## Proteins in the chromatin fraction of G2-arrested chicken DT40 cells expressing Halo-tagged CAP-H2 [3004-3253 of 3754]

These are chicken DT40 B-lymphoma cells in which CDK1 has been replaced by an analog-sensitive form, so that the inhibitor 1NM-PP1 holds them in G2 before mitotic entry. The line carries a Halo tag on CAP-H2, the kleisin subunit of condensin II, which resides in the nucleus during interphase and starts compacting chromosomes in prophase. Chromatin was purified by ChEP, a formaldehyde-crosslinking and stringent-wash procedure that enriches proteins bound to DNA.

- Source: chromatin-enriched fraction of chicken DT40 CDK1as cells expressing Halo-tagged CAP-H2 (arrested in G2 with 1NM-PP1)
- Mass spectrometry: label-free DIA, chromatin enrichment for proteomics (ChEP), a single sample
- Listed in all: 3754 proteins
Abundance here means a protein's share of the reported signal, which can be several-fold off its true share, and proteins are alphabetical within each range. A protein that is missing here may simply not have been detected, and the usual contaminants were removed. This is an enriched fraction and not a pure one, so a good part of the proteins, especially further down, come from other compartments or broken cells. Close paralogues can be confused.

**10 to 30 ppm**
Protein phosphatase 4 catalytic subunit (A0A3Q3AA92); Eukaryotic translation initiation factor 3 subunit C N-terminal domain-containing protein (A0A8V0X4N2); Acyl-CoA dehydrogenase family member 11 (A0A8V0Z9H7); RanBD1 domain-containing protein (A0A8V1AEG4); Active breakpoint cluster region-related protein (ABR); Acylphosphatase-1 (ACYP1); ADNP homeobox 2 (ADNP2); Alkylglycerone-phosphate synthase (AGPS).
Delta-1-pyrroline-5-carboxylate synthase (ALDH18A1); Anaphase-promoting complex subunit 5 (ANAPC5); AP-2 complex subunit mu (AP2M1); Adaptor related protein complex 3 subunit delta 1 (AP3D1); AP-4 complex subunit mu-1 (AP4M1); Methylthioribulose-1-phosphate dehydratase (APIP); ADP-ribosylation factor 6 (ARF6); Actin-related protein 2/3 complex subunit (ARPC1A).
Activating signal cointegrator 1 complex subunit 2 (ASCC2); Arginyl-tRNA--protein transferase 1 (ATE1); ATPase H+ transporting V1 subunit E1 (ATP6V1E1); Ataxin-10 (ATXN10); BMP2 inducible kinase (BMP2K); Ashwin (C2orf49); Calpain 7 (CAPN7); Lysophosphatidylcholine acyltransferase 2 (CAPNS2).
Calcium regulated heat stable protein 1 (CARHSP1); Carnosine N-methyltransferase (CARNMT1); Cell division cycle 34, ubiqiutin conjugating enzyme (CDC34); Centrosomal protein 20 (CEP20); Centrosomal protein 57 (CEP57); Centrosomal protein of 63 kDa (CEP63); Centrosomal protein 85 (CEP85); Ceramide synthase 2 (CERS2).
Centrin 2 (CETN2); CDGSH iron-sulfur domain-containing protein 2 (CISD2); Conserved oligomeric Golgi complex subunit 7 (COG7); Coronin (CORO1B); Coronin (CORO7); Coactosin like F-actin binding protein 1 (COTL1); Cysteine-rich PDZ-binding protein (CRIPT); Cryptochrome circadian regulator 2 (CRY2).
Cystathionine gamma-lyase (CTH); RPA1 related single stranded DNA binding protein, X-linked (CXorf57); Cytochrome c (CYC); Protein DBF4 homolog A (DBF4); Deoxycytidine kinase 2 (DCK2); DNA cross-link repair 1A protein (DCLRE1A); RNA helicase (DDX59); Dehydrogenase/reductase SDR family member 11 (DHRS11).
Diaphanous related formin 3 (DIAPH3); DnaJ heat shock protein family (Hsp40) member A3 (DNAJA3); DnaJ heat shock protein family (Hsp40) member B12 (DNAJB12); DnaJ heat shock protein family (Hsp40) member C1 (DNAJC1); Dual specificity protein phosphatase (DUSP3); EEF1A lysine methyltransferase 1 (EEF1AKMT1); Eukaryotic translation initiation factor 3 subunit J (EIF3J); Eukaryotic translation initiation factor 5B (EIF5B).
ER membrane protein complex subunit 8 (EMC8); Essential meiotic structure-specific endonuclease 1 (EME1); Ephrin type-A receptor 5 (EPHA5); Epsin 3 (EPN3); Exocyst complex component 2 (EXOC2); Exocyst complex component 3 (EXOC3); Family with sequence similarity 135 member A (FAM135A); Fanconi anemia complementation group L (FANCL).
FAST kinase domains 2 (FASTKD2); F-box and leucine rich repeat protein 12 (FBXL12); DNA 3'-5' helicase (FBXO18); F-box protein 5 (FBXO5); Formin homology 2 domain containing 1 (FHOD1); Alpha-ketoglutarate-dependent dioxygenase FTO (FTO); Fizzy/cell division cycle 20 related 1 (FZR1); G3BP stress granule assembly factor 2 (G3BP2).
GABA type A receptor associated protein like 2 (GABARAPL2); Gem nuclear organelle associated protein 2 (GEMIN2); GINS complex subunit 2 (GINS2); Glycosyltransferase 1 domain containing 1 (GLT1D1); BTB domain-containing protein (GMCL1); Glucocorticoid modulatory element binding protein 2 (GMEB2); Geminin DNA replication inhibitor (GMNN); Golgi reassembly stacking protein 2 (GORASP2).
G-patch domain containing 3 (GPATCH3); Glycerol-3-phosphate dehydrogenase (GPD1L); G protein-coupled receptor kinase (GRK2); Glutathione S-transferase 2 (GSTM2); General transcription factor IIH subunit 3 (GTF2H3); Hydroxysteroid 17-beta dehydrogenase 7 (HSD17B7); Isoleucine--tRNA ligase, mitochondrial (IARS2); Isocitrate dehydrogenase (IDH3B).
NF-kappa-B essential modulator (IKBKG); SOSS complex subunit C (INIP); Importin 8 (IPO8); Isochorismatase domain-containing protein 1 (ISOC1); Transcription factor JunD (JUND); histone acetyltransferase (KAT6B); Katanin p60 ATPase-containing subunit A1 (KATNA1); Kelch repeat and BTB domain containing 2 (KBTBD2).
Lysine demethylase 7A (KDM7A); Lysine demethylase 8 (KDM8); NHS like 3 (KIAA1522); Kinase D interacting substrate 220 (KIDINS220); Kinesin-like protein (KIF6); Kinesin family member 7 (KIF7); Kinesin light chain (KLC1); Kelch like family member 24 (KLHL24).
Lysine methyltransferase 2E (inactive) (KMT2E); IF rod domain-containing protein (KRT75L2); LIM and SH3 domain protein 1 (LASP1); LIM domain-containing protein (LIMS1); LLGL scribble cell polarity complex component 1 (LLGL1); UBZ2-type domain-containing protein (LOC107049018); very-long-chain enoyl-CoA reductase (LOC107050163); Fructose-bisphosphate aldolase (LOC107050559).
Prefoldin subunit 6 (LOC107050614); BTB domain and CNC homolog 2 (LOC121106461); Choline/carnitine acyltransferase domain-containing protein (LOC121108659); Cytochrome c oxidase subunit 6B1 (LOC121108888); Leucine-rich repeat-containing protein 14 (LRRC14); Leucine-rich repeat and IQ domain-containing protein 1 (LRRIQ1); non-specific serine/threonine protein kinase (LRRK2); LSM11, U7 small nuclear RNA associated (LSM11).
LSM family member 14B (LSM14B); Repressor of RNA polymerase III transcription MAF1 homolog (MAF1); Microtubule associated protein 1 light chain 3 alpha (MAP1LC3A); Dual specificity mitogen-activated protein kinase kinase 1 (MAP2K1); RING-type E3 ubiquitin transferase (MARCH7); Methyl-CpG binding domain 4, DNA glycosylase (MBD4); DNA helicase MCM9 (MCM9); Mediator complex subunit 12L (MED12L).
Mediator of RNA polymerase II transcription subunit 31 (MED31); protein-histidine N-methyltransferase (METTL18); RING-type E3 ubiquitin transferase (MIB2); Mitochondrial ribosomal protein L13 (MRPL13); Large ribosomal subunit protein uL14m (MRPL14); Large ribosomal subunit protein uL23m (MRPL23); Large ribosomal subunit protein mL45 (MRPL45); Phosphatidylinositol-3,5-bisphosphate 3-phosphatase (MTMR1).
phosphatidylinositol-3-phosphatase (MTMR6); Myosin-11 (MYH11); Myoneurin (MYNN); Histone H2A deubiquitinase MYSM1 (MYSM1); Asparagine--tRNA ligase, cytoplasmic (NARS); Neutrophil cytosolic factor 4 (NCF4); Nuclear receptor coactivator (NCOA1); non-specific serine/threonine protein kinase (NEK5).
Nucleolus and neural progenitor protein (NEPRO); Non-homologous end joining factor 1 (NHEJ1); Nuclear receptor subfamily 1 group H member 3 (NR1H3); Nuclear receptor 2C2 associated protein (NR2C2AP); E3 SUMO-protein ligase NSE2 (NSMCE2); phosphoinositide 5-phosphatase (OCRL); Origin recognition complex subunit 6 (ORC6); Oxysterol-binding protein (OSBPL11).
p53 and DNA damage-regulated protein 1 (PDRG1); Prefoldin subunit 1 (PFDN1); Prefoldin subunit 4 (PFDN4); Phosphatidylinositol 4-kinase beta (PI4KB); Phosphatidylinositol transfer protein membrane associated 2 (PITPNM2); DNA polymerase delta interacting protein 2 (POLDIP2); Protein phosphatase 1A (PPM1A); Protein phosphatase 1 regulatory subunit 12A (PPP1R12A).
Serine/threonine protein phosphatase 2A regulatory subunit (PPP2R5D); 5'-AMP-activated protein kinase catalytic subunit alpha-2 (PRKAA2); cAMP-dependent protein kinase (PRKACB); Proteasome subunit alpha 2 (PSMA2); Proteasome activator subunit 4 (PSME4); Proteasome assembly chaperone 4 (PSMG4); Prostaglandin reductase 1 (PTGR1); peptidyl-tRNA hydrolase (PTRH2).
Pygopus family PHD finger 2 (PYGO2); Ras-related protein Rab-14 (RAB14); Ras-related protein Rab-21 (RAB21); Ras-related protein Rab-27A (RAB27A); Rab GTPase-activating protein 1-like (RABGAP1L); Retinoblastoma-associated protein (RB1); RNA binding motif protein 41 (RBM41); Regulatory factor X associated protein (RFXAP).
Small ribosomal subunit protein uS14 (RPS29); Spalt like transcription factor 4 (SALL4); SAM and SH3 domain containing 3 (SASH3); Strawberry notch homolog 2 (SBNO2); stearoyl-CoA 9-desaturase (SCD); Protein transport protein Sec61 subunit gamma (SEC61G); Septin-11 (SEPTIN11); Septin (SEPTIN5).
Sideroflexin 4 (SFXN4); Leucine-rich repeat protein SHOC-2 (SHOC2); E3 ubiquitin-protein ligase (SIAH2); Suppressor of IKBKE 1 (SIKE1); protein acetyllysine N-acetyltransferase (SIRT6); Spindle and kinetochore-associated protein 3 (SKA3); Solute carrier family 13 member 3 (SLC13A3); Solute carrier family 25 member 13 (SLC25A13).
snRNA-activating protein complex subunit 3 (SNAPC3); Sorting nexin family member 27 (SNX27); Single stranded DNA binding protein 1 (SSBP1); Translocon-associated protein subunit gamma (SSR3); Serine/threonine kinase 17b (STK17B); non-specific serine/threonine protein kinase (STK26); Stathmin-2 (STMN2); Stomatin like 2 (STOML2).
Succinate--CoA ligase (SUCLA2); Succinate--CoA ligase (SUCLG2); SPT3 homolog, SAGA and STAGA complex (SUPT3H); Switch-associated protein 70 (SWAP70); Synapse differentiation-inducing gene protein 1 (SYNDIG1); TATA-box binding protein associated factor 10 (TAF10); Serine/threonine-protein kinase TAO3 (TAOK3); TATA box-binding protein-like 1 (TBPL1).
Teneurin transmembrane protein 3 (TENM3); Methylcytosine dioxygenase TET (TET3); Transferrin receptor protein 1 (TFRC); TIP41-like protein (TIPRL); Transducin like enhancer of split 4 (TLE4); Tousled like kinase 1 (TLK1); Calcium load-activated calcium channel (TMCO1); Macoilin (TMEM57).
Thioredoxin related transmembrane protein 4 (TMX4); tRNA aspartic acid methyltransferase 1 (TRDMT1); Transcriptional regulating factor 1 (TRERF1); Tripartite motif containing 35 (TRIM35); tRNA:m(4)X modification enzyme TRM13 (TRMT13); Transcriptional repressor GATA binding 1 (TRPS1); tRNA-splicing endonuclease subunit Sen2 (TSEN2); Tetratricopeptide repeat domain 14 (TTC14).
Transcription termination factor 2 (TTF2); E2 ubiquitin-conjugating enzyme (UBE2H); Ubiquitin conjugation factor E4 A (UBE4A); Ubiquitin-like protein 5 (UBL5); Ubiquitin-like domain-containing CTD phosphatase 1 (UBLCP1); Ubiquitin-fold modifier 1 (UFM1); Ubiquinol-cytochrome c reductase core protein 1 (UQCRC1); uroporphyrinogen-III synthase (UROS).
USO1 vesicle transport factor (USO1); Voltage-dependent anion-selective channel protein 2 (VDAC2); Spermatogenesis-defective protein 39 homolog (VIPAS39); vitamin-K-epoxide reductase (warfarin-sensitive) (VKORC1); von Willebrand factor A domain containing 8 (VWA8); WD repeat domain 47 (WDR47); Protein N-terminal glutamine amidohydrolase (WDYHV1); X-box-binding protein 1 (XBP1).
DNA-repair protein Xrcc1 N-terminal domain-containing protein (XNDC1N); RNA helicase (YTHDC2); Zinc finger and BTB domain containing 48 (ZBTB48); Zinc finger C4H2-type containing (ZC4H2); Zinc finger CCHC-type containing 10 (ZCCHC10); Zinc finger FYVE-type containing 21 (ZFYVE21); Zinc finger protein 777-like (ZNF212); C2H2-type domain-containing protein (ZNF606).
Zinc finger protein 800 (ZNF800); Zyxin (ZYX).